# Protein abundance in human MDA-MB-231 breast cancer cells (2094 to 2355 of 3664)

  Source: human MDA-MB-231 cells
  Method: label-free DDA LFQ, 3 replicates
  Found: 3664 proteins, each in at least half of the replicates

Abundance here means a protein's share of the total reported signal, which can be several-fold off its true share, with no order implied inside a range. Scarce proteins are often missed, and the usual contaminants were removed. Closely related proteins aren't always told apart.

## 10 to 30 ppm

| Gene name | Protein id | Protein |
| --- | --- | --- |
| AAMP | Q13685 | Angio-associated migratory cell protein |
| ABCC1 | P33527 | Multidrug resistance-associated protein 1 |
| ABCF3 | Q9NUQ8 | ATP-binding cassette sub-family F member 3 |
| ABHD11 | Q8NFV4 | sn-1-specific diacylglycerol lipase ABHD11 |
| ABHD14B | Q96IU4 | Putative protein-lysine deacylase ABHD14B |
| ACSL1 | P33121 | Long-chain-fatty-acid--CoA ligase 1 |
| ADPGK | Q9BRR6 | ADP-dependent glucokinase |
| ADPRS | Q9NX46 | ADP-ribosylhydrolase ARH3 |
| AFAP1 | Q8N556 | Actin filament-associated protein 1 |
| AFDN | P55196 | Afadin |
| AGR2 | O95994 | Anterior gradient protein 2 homolog |
| AK3 | Q9UIJ7 | GTP:AMP phosphotransferase AK3, mitochondrial |
| ANKFY1 | Q9P2R3 | Rabankyrin-5 |
| ANXA8 | P13928 | Annexin A8 |
| AP3S1 | Q92572 | AP-3 complex subunit sigma-1 |
| APP | P05067 | Amyloid-beta precursor protein |
| APPL1 | Q9UKG1 | DCC-interacting protein 13-alpha |
| ARMC6 | Q6NXE6 | Armadillo repeat-containing protein 6 |
| ASAP1 | Q9ULH1 | Arf-GAP with SH3 domain, ANK repeat and PH domain-containing protein 1 |
| ASNS | P08243 | Asparagine synthetase [glutamine-hydrolyzing] |
| ATAD1 | Q8NBU5 | Outer mitochondrial transmembrane helix translocase |
| ATG3 | Q9NT62 | Ubiquitin-like-conjugating enzyme ATG3 |
| ATL2 | Q8NHH9 | Atlastin-2 |
| ATP5ME | P56385 | ATP synthase F(0) complex subunit e, mitochondrial |
| ATP5MK | Q96IX5 | ATP synthase F(0) complex subunit k, mitochondrial |
| ATP6V0D1 | P61421 | V-type proton ATPase subunit d 1 |
| ATP6V1G1 | O75348 | V-type proton ATPase subunit G 1 |
| AURKA | O14965 | Aurora kinase A |
| BACC1 | Q8IXM2 | BPTF-associated chromatin complex component 1 |
| BAIAP2 | Q9UQB8 | BAR/IMD domain-containing adapter protein 2 |
| BCAT2 | O15382 | Branched-chain-amino-acid aminotransferase, mitochondrial |
| BMS1 | Q14692 | Ribosome biogenesis protein BMS1 homolog |
| BST2 | Q10589 | Bone marrow stromal antigen 2 |
| CCDC12 | Q8WUD4 | Coiled-coil domain-containing protein 12 |
| CDC27 | P30260 | Cell division cycle protein 27 homolog |
| CDK11B/CDK11A | P21127 | Cyclin-dependent kinase 11B |
| CDK2 | P24941 | Cyclin-dependent kinase 2 |
| CDK6 | Q00534 | Cyclin-dependent kinase 6 |
| CDKN2AIP | Q9NXV6 | CDKN2A-interacting protein |
| CIAO1 | O76071 | Probable cytosolic iron-sulfur protein assembly protein CIAO1 |
| CIAO2B | Q9Y3D0 | Cytosolic iron-sulfur assembly component 2B |
| CISD2 | Q8N5K1 | CDGSH iron-sulfur domain-containing protein 2 |
| CLIP1 | P30622 | CAP-Gly domain-containing linker protein 1 |
| CLPTM1L | Q96KA5 | Lipid scramblase CLPTM1L |
| CMAS | Q8NFW8 | N-acylneuraminate cytidylyltransferase |
| CORO7 | P57737 | Coronin-7 |
| COX17 | Q14061 | Cytochrome c oxidase copper chaperone |
| CPSF1 | Q10570 | Cleavage and polyadenylation specificity factor subunit 1 |
| CRIP2 | P52943 | Cysteine-rich protein 2 |
| CRYZ | Q08257 | Quinone oxidoreductase |
| CST3 | P01034 | Cystatin-C |
| CUL3 | Q13618 | Cullin-3 |
| CUL5 | Q93034 | Cullin-5 |
| DCPS | Q96C86 | m7GpppX diphosphatase |
| DCTN3 | O75935 | Dynactin subunit 3 |
| DCTN4 | Q9UJW0 | Dynactin subunit 4 |
| DDX20 | Q9UHI6 | Probable ATP-dependent RNA helicase DDX20 |
| DHCR24 | Q15392 | Delta(24)-sterol reductase |
| DHX38 | Q92620 | Pre-mRNA-splicing factor ATP-dependent RNA helicase PRP16 |
| DIMT1 | Q9UNQ2 | Dimethyladenosine transferase |
| DIS3 | Q9Y2L1 | Exosome complex exonuclease RRP44 |
| DNAJB6/DNAJB8 | O75190 | DnaJ homolog subfamily B member 6 |
| DNAJC13 | O75165 | DnaJ homolog subfamily C member 13 |
| DNPH1 | O43598 | 5-hydroxymethyl-dUMP N-hydrolase |
| DPM3 | Q9P2X0 | Dolichol-phosphate mannosyltransferase subunit 3 |
| DYNLT3 | P51808 | Dynein light chain Tctex-type 3 |
| EIF2B3 | Q9NR50 | Translation initiation factor eIF2B subunit gamma |
| ERBIN | Q96RT1 | Erbin |
| ESF1 | Q9H501 | ESF1 homolog |
| EXOSC2 | Q13868 | Exosome complex component RRP4 |
| EXOSC5 | Q9NQT4 | Exosome complex component RRP46 |
| EXOSC6 | Q5RKV6 | Exosome complex component MTR3 |
| FAM162A | Q96A26 | Protein FAM162A |
| FAM91A1 | Q658Y4 | Protein FAM91A1 |
| FAM98A | Q8NCA5 | Protein FAM98A |
| FMR1 | Q06787 | Fragile X messenger ribonucleoprotein 1 |
| GBP1 | P32455 | Guanylate-binding protein 1 |
| GID8 | Q9NWU2 | Glucose-induced degradation protein 8 homolog |
| GLRX5 | Q86SX6 | Glutaredoxin-related protein 5, mitochondrial |
| GPX4 | P36969 | Phospholipid hydroperoxide glutathione peroxidase GPX4 |
| GSTZ1 | O43708 | Maleylacetoacetate isomerase |
| GYS1 | P13807 | Glycogen [starch] synthase, muscle |
| HAGH | Q16775 | Hydroxyacylglutathione hydrolase, mitochondrial |
| HDGFL2 | Q7Z4V5 | Hepatoma-derived growth factor-related protein 2 |
| HDHD5 | Q9BXW7 | Haloacid dehalogenase-like hydrolase domain-containing 5 |
| HSPA14 | Q0VDF9 | Heat shock 70 kDa protein 14 |
| HTATIP2 | Q9BUP3 | Protein HTATIP2 |
| IDH3G | P51553 | Isocitrate dehydrogenase [NAD] subunit gamma, mitochondrial |
| IFIT1 | P09914 | Antiviral innate immune response effector IFIT1 |
| IGBP1 | P78318 | Immunoglobulin-binding protein 1 |
| ILKAP | Q9H0C8 | Integrin-linked kinase-associated serine/threonine phosphatase 2C |
| IRF3 | Q14653 | Interferon regulatory factor 3 |
| ITCH | Q96J02 | E3 ubiquitin-protein ligase Itchy homolog |
| ITGA5 | P08648 | Integrin alpha-5 |
| IVD | P26440 | Isovaleryl-CoA dehydrogenase, mitochondrial |
| KDELR1/KDELR2 | P24390 | ER lumen protein-retaining receptor 1 |
| KDM1A | O60341 | Lysine-specific histone demethylase 1A |
| KIFC1 | Q9BW19 | Kinesin-like protein KIFC1 |
| LACTB | P83111 | Serine beta-lactamase-like protein LACTB, mitochondrial |
| LACTB2 | Q53H82 | Endoribonuclease LACTB2 |
| LARS2 | Q15031 | Leucine--tRNA ligase, mitochondrial |
| LDLR | P01130 | Low-density lipoprotein receptor |
| LIMCH1 | Q9UPQ0 | LIM and calponin homology domains-containing protein 1 |
| LMF2 | Q9BU23 | Lipase maturation factor 2 |
| LSM12 | Q3MHD2 | Protein LSM12 |
| LSM14A | Q8ND56 | Protein LSM14 homolog A |
| LSM2 | Q9Y333 | U6 snRNA-associated Sm-like protein LSm2 |
| MAN2B1 | O00754 | Lysosomal alpha-mannosidase |
| MAP1S | Q66K74 | Microtubule-associated protein 1S |
| MAPK3 | P27361 | Mitogen-activated protein kinase 3 |
| MET | P08581 | Hepatocyte growth factor receptor |
| MIX23 | Q4VC31 | Protein MIX23 |
| MMGT1 | Q8N4V1 | ER membrane protein complex subunit 5 |
| MMP14 | P50281 | Matrix metalloproteinase-14 |
| MPDU1 | O75352 | Mannose-P-dolichol utilization defect 1 protein |
| MPZL1 | O95297 | Myelin protein zero-like protein 1 |
| MRPL11 | Q9Y3B7 | Large ribosomal subunit protein uL11m |
| MRPL15 | Q9P015 | Large ribosomal subunit protein uL15m |
| MRPL28 | Q13084 | Large ribosomal subunit protein bL28m |
| MRPL38 | Q96DV4 | Large ribosomal subunit protein mL38 |
| MRPL4 | Q9BYD3 | Large ribosomal subunit protein uL4m |
| MRPL50 | Q8N5N7 | Large ribosomal subunit protein mL50 |
| MRPL9 | Q9BYD2 | Large ribosomal subunit protein bL9m |
| MRPS12 | O15235 | Small ribosomal subunit protein uS12m |
| MRPS18B | Q9Y676 | Small ribosomal subunit protein mS40 |
| MRPS2 | Q9Y399 | Small ribosomal subunit protein uS2m |
| MRPS31 | Q92665 | Small ribosomal subunit protein mS31 |
| MRPS35 | P82673 | Small ribosomal subunit protein mS35 |
| MRPS5 | P82675 | Small ribosomal subunit protein uS5m |
| MT-ATP8 | P03928 | ATP synthase F(0) complex subunit 8 |
| MTX2 | O75431 | Metaxin-2 |
| MYG1 | Q9HB07 | MYG1 exonuclease |
| MYO18A | Q92614 | Unconventional myosin-XVIIIa |
| NAA25 | Q14CX7 | N-alpha-acetyltransferase 25, NatB auxiliary subunit |
| NDUFA13 | Q9P0J0 | NADH dehydrogenase [ubiquinone] 1 alpha subcomplex subunit 13 |
| NDUFA6 | P56556 | NADH dehydrogenase [ubiquinone] 1 alpha subcomplex subunit 6 |
| NDUFB4 | O95168 | NADH dehydrogenase [ubiquinone] 1 beta subcomplex subunit 4 |
| NDUFS5 | O43920 | NADH dehydrogenase [ubiquinone] iron-sulfur protein 5 |
| NEB | P20929 | Nebulin |
| NECAP2 | Q9NVZ3 | Adaptin ear-binding coat-associated protein 2 |
| NECTIN2 | Q92692 | Nectin-2 |
| NELFE | P18615 | Negative elongation factor E |
| NFU1 | Q9UMS0 | NFU1 iron-sulfur cluster scaffold homolog, mitochondrial |
| NIF3L1 | Q9GZT8 | NIF3-like protein 1 |
| NIPSNAP2 | O75323 | Protein NipSnap homolog 2 |
| NOC4L | Q9BVI4 | Nucleolar complex protein 4 homolog |
| NOL11 | Q9H8H0 | Nucleolar protein 11 |
| NOL7 | Q9UMY1 | U3 small nucleolar RNA-associated protein NOL7 |
| NOP10 | Q9NPE3 | H/ACA ribonucleoprotein complex subunit 3 |
| NOSIP | Q9Y314 | Nitric oxide synthase-interacting protein |
| NR3C1 | P04150 | Glucocorticoid receptor |
| NUBP2 | Q9Y5Y2 | Cytosolic Fe-S cluster assembly factor NUBP2 |
| NUDT19 | A8MXV4 | Acyl-coenzyme A diphosphatase NUDT19 |
| NUP188 | Q5SRE5 | Nucleoporin NUP188 |
| NUP37 | Q8NFH4 | Nucleoporin Nup37 |
| NUP43 | Q8NFH3 | Nucleoporin Nup43 |
| NUP54 | Q7Z3B4 | Nucleoporin p54 |
| OARD1 | Q9Y530 | ADP-ribose glycohydrolase OARD1 |
| OSGEP | Q9NPF4 | tRNA N6-adenosine threonylcarbamoyltransferase |
| OXA1L | Q15070 | Mitochondrial inner membrane protein OXA1L |
| PAF1 | Q8N7H5 | RNA polymerase II-associated factor 1 homolog |
| PAM16 | Q9Y3D7 | Mitochondrial import inner membrane translocase subunit TIM16 |
| PAPOLA | P51003 | Poly(A) polymerase alpha |
| PARVA | Q9NVD7 | Alpha-parvin |
| PBK | Q96KB5 | Lymphokine-activated killer T-cell-originated protein kinase |
| PDCD10 | Q9BUL8 | Programmed cell death protein 10 |
| PDHX | O00330 | Pyruvate dehydrogenase protein X component, mitochondrial |
| PDLIM4 | P50479 | PDZ and LIM domain protein 4 |
| PELP1 | Q8IZL8 | Proline-, glutamic acid- and leucine-rich protein 1 |
| PGP | A6NDG6 | Glycerol-3-phosphate phosphatase |
| PIGK | Q92643 | GPI-anchor transamidase |
| PIGT | Q969N2 | GPI-anchor transamidase component PIGT |
| PIN4 | Q9Y237 | Peptidyl-prolyl cis-trans isomerase NIMA-interacting 4 |
| PLD3 | Q8IV08 | 5'-3' exonuclease PLD3 |
| PLEKHA5 | Q9HAU0 | Pleckstrin homology domain-containing family A member 5 |
| PMM2 | O15305 | Phosphomannomutase 2 |
| PNKP | Q96T60 | Bifunctional polynucleotide phosphatase/kinase |
| PNPO | Q9NVS9 | Pyridoxine-5'-phosphate oxidase |
| POLD2 | P49005 | DNA polymerase delta subunit 2 |
| POLE3 | Q9NRF9 | DNA polymerase epsilon subunit 3 |
| PPM1A | P35813 | Protein phosphatase 1A |
| PPP1R7 | Q15435 | Protein phosphatase 1 regulatory subunit 7 |
| PPP3R1 | P63098 | Calcineurin subunit B type 1 |
| PPP4C | P60510 | Serine/threonine-protein phosphatase 4 catalytic subunit |
| PPP4R3A | Q6IN85 | Serine/threonine-protein phosphatase 4 regulatory subunit 3A |
| PPT1 | P50897 | Palmitoyl-protein thioesterase 1 |
| PREB | Q9HCU5 | Guanine nucleotide-exchange factor SEC12 |
| PSMB6 | P28072 | Proteasome subunit beta type-6 |
| PTBP3 | O95758 | Polypyrimidine tract-binding protein 3 |
| PTPN23 | Q9H3S7 | Tyrosine-protein phosphatase non-receptor type 23 |
| PWP1 | Q13610 | Periodic tryptophan protein 1 homolog |
| PYCARD | Q9ULZ3 | Apoptosis-associated speck-like protein containing a CARD |
| PYCR3 | Q53H96 | Pyrroline-5-carboxylate reductase 3 |
| QKI | Q96PU8 | KH domain-containing RNA-binding protein QKI |
| QSOX2 | Q6ZRP7 | Sulfhydryl oxidase 2 |
| RAB32 | Q13637 | Ras-related protein Rab-32 |
| RAB3GAP1 | Q15042 | Rab3 GTPase-activating protein catalytic subunit |
| RAI14 | Q9P0K7 | Ankycorbin |
| RAP2C | Q9Y3L5 | Ras-related protein Rap-2c |
| RASA1 | P20936 | Ras GTPase-activating protein 1 |
| RB1 | P06400 | Retinoblastoma-associated protein |
| RBM22 | Q9NW64 | Pre-mRNA-splicing factor RBM22 |
| RETSAT | Q6NUM9 | All-trans-retinol 13,14-reductase |
| RFC3 | P40938 | Replication factor C subunit 3 |
| RHOT2 | Q8IXI1 | Mitochondrial Rho GTPase 2 |
| RMDN1 | Q96DB5 | Regulator of microtubule dynamics protein 1 |
| RNF114 | Q9Y508 | E3 ubiquitin-protein ligase RNF114 |
| RNF126 | Q9BV68 | E3 ubiquitin-protein ligase RNF126 |
| RPF1 | Q9H9Y2 | Ribosome production factor 1 |
| RPS6KA4 | O75676 | Ribosomal protein S6 kinase alpha-4 |
| SAR1B | Q9Y6B6 | Small COPII coat GTPase SAR1B |
| SCAF4 | O95104 | SR-related and CTD-associated factor 4 |
| SEC24B | O95487 | Protein transport protein Sec24B |
| SEC61B | P60468 | Protein transport protein Sec61 subunit beta |
| SGPL1 | O95470 | Sphingosine-1-phosphate lyase 1 |
| SMAD3 | P84022 | Mothers against decapentaplegic homolog 3 |
| SMAP | O00193 | Small acidic protein |
| SMARCE1 | Q969G3 | SWI/SNF-related matrix-associated actin-dependent regulator of chromatin subfamily E member 1 |
| SMNDC1 | O75940 | Survival of motor neuron-related-splicing factor 30 |
| SMPD4 | Q9NXE4 | Sphingomyelin phosphodiesterase 4 |
| SORT1 | Q99523 | Sortilin |
| SPART | Q8N0X7 | Spartin |
| SRSF5 | Q13243 | Serine/arginine-rich splicing factor 5 |
| SSBP1 | Q04837 | Single-stranded DNA-binding protein, mitochondrial |
| SSR3 | Q9UNL2 | Translocon-associated protein subunit gamma |
| STRN4 | Q9NRL3 | Striatin-4 |
| SUMO3 | P55854 | Small ubiquitin-related modifier 3 |
| SURF6 | O75683 | Surfeit locus protein 6 |
| TACC3 | Q9Y6A5 | Transforming acidic coiled-coil-containing protein 3 |
| TACSTD2 | P09758 | Tumor-associated calcium signal transducer 2 |
| TAP1 | Q03518 | Antigen peptide transporter 1 |
| TAPBP | O15533 | Tapasin |
| TBC1D13 | Q9NVG8 | TBC1 domain family member 13 |
| TEX264 | Q9Y6I9 | Testis-expressed protein 264 |
| THOC3 | Q96J01 | THO complex subunit 3 |
| THOC6 | Q86W42 | THO complex subunit 6 |
| TMED4 | Q7Z7H5 | Transmembrane emp24 domain-containing protein 4 |
| TMEM263 | Q8WUH6 | Transmembrane protein 263 |
| TMX2 | Q9Y320 | Thioredoxin-related transmembrane protein 2 |
| TP53BP1 | Q12888 | TP53-binding protein 1 |
| TPP1 | O14773 | Tripeptidyl-peptidase 1 |
| TRIM33 | Q9UPN9 | E3 ubiquitin-protein ligase TRIM33 |
| TRIP11 | Q15643 | Thyroid receptor-interacting protein 11 |
| TRIP12 | Q14669 | E3 ubiquitin-protein ligase TRIP12 |
| UAP1L1 | Q3KQV9 | UDP-N-acetylhexosamine pyrophosphorylase-like protein 1 |
| UBL5 | Q9BZL1 | Ubiquitin-like protein 5 |
| UCHL5 | Q9Y5K5 | Ubiquitin carboxyl-terminal hydrolase isozyme L5 |
| UCK2 | Q9BZX2 | Uridine-cytidine kinase 2 |
| UFC1 | Q9Y3C8 | Ubiquitin-fold modifier-conjugating enzyme 1 |
| UPP1 | Q16831 | Uridine phosphorylase 1 |
| USP15 | Q9Y4E8 | Ubiquitin carboxyl-terminal hydrolase 15 |
| UTP20 | O75691 | Small subunit processome component 20 homolog |
| VPS45 | Q9NRW7 | Vacuolar protein sorting-associated protein 45 |
| WASL | O00401 | Actin nucleation-promoting factor WASL |
| WDR82 | Q6UXN9 | WD repeat-containing protein 82 |
| WRNIP1 | Q96S55 | ATPase WRNIP1 |
| XPO7 | Q9UIA9 | Exportin-7 |
| YARS2 | Q9Y2Z4 | Tyrosine--tRNA ligase, mitochondrial |
| YES1 | P07947 | Tyrosine-protein kinase Yes |
| YTHDF1 | Q9BYJ9 | YTH domain-containing family protein 1 |
| ZC3H11A | O75152 | Zinc finger CCCH domain-containing protein 11A |
| ZC3HAV1L | Q96H79 | Zinc finger CCCH-type antiviral protein 1-like |